== RENBP N-acylglucosamine 2-epimerase, Bos taurus ==

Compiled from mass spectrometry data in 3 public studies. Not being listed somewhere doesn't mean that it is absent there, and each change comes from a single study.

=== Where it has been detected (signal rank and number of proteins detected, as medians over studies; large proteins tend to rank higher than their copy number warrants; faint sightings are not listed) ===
kidney  rank 510 of 5200 (1 study)
MDBK cells  rank 1400 of 3100 (1 study)
MDBK cells (Bos taurus with Caprine alphaherpesvirus 1)  rank 1500 of 3100 (1 study)
myoblasts  rank 2000 of 4800 (1 study)

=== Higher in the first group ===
conventional differentiation medium vs undifferentiated myoblasts in myoblast medium, in primary bovine myoblast lines derived from skeletal muscle and expanded in culture: 3.5x (n=2)